== CCNT1 (Cyclin T1), Gallus gallus ==

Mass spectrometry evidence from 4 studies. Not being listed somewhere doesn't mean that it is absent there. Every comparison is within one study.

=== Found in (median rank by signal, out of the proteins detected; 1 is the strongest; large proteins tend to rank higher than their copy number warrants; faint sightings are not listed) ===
- bursa of Fabricius (Gallus gallus with Reticuloendotheliosis virus): rank 1700 of 5600 (1 study)
- chondrogenic micromass culture: rank 4000 of 5900 (1 study)

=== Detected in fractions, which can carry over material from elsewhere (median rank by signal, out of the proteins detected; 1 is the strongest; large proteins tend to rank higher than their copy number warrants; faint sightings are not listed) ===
- DT40 cells, chromatin: rank 970 of 4200 (1 study)

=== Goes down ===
- chondrogenic micromass cultures from chicken embryonic limb bud chondroprogenitor cells | day 15 vs day 1 of chondrogenic culture | 2.2x (n=3)

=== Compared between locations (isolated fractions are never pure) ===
- Gallus gallus embryo cells | migrasomes (collagen) vs cell body | 2x lower (n=3)
- Gallus gallus embryo cells | migrasomes (trypsin) vs cell body | 2.2x lower (n=2)